**Bos taurus EXOC3 (Exocyst complex component 3)**

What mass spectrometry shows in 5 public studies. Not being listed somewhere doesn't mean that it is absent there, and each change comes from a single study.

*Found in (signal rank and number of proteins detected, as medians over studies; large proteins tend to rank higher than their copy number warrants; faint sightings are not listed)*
- arcuate nucleus [rank 1500 of 4300 (1 study)]
- kidney [rank 2000 of 5200 (1 study)]
- MDBK cells [rank 1700 of 3100 (1 study)]
- MDBK cells (Bos taurus with Caprine alphaherpesvirus 1) [rank 1800 of 3100 (1 study)]
- granulosa cells [rank 2300 of 4100 (1 study)]
- anterior pituitary [rank 2600 of 3800 (1 study)]